# Drosophila melanogaster ND-B14.5B, NADH dehydrogenase [ubiquinone] 1 subunit C2

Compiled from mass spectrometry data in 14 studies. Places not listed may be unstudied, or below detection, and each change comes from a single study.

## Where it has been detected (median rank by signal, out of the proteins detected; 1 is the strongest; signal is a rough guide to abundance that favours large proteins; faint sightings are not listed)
  flight muscle | rank 280 of 2200 (1 study)
  prepupa | rank 550 of 6900 (1 study)
  whole body | rank 480 of 4300 (2 studies, 260 to 690)
  head | rank 740 of 5300 (3 studies, 390 to 740)
  testis | rank 960 of 5700 (1 study)
  midgut | rank 980 of 1900 (2 studies, 920 to 1000)

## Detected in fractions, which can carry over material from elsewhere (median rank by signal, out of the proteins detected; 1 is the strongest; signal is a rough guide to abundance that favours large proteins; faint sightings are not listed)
  L2-4 cells, membranes | rank 650 of 3900 (1 study)
  embryo, nucleus | rank 790 of 3600 (1 study)
  Kc167 cells, nucleus | rank 970 of 3600 (1 study)

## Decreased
  salm knockdown vs wild type [indirect flight muscles of adult Drosophila melanogaster]: 3.1× (n=2)
  POLγ exonuclease-deficient mtDNA mutator vs tamas wild-type control [whole third instar Drosophila melanogaster larvae]: 2.3× (n=4)
  0 h RPF vs -4 h RPF [midguts of w1118 Drosophila melanogaster animals]: 1.9× (n=4)

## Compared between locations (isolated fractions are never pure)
  jump muscle vs flight muscle [Drosophila melanogaster]: 15× lower (n=2)